## Danio rerio ap3b2 (AP-3 complex subunit beta) [A0A0G2KQL4]

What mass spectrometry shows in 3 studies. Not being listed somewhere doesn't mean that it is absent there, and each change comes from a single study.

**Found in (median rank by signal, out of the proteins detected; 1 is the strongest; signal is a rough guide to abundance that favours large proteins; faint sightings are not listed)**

larva: rank 1700 of 6000 (1 study)
embryo: rank 4800 of 7700 (1 study)
larval trunk: rank 4700 of 6800 (1 study)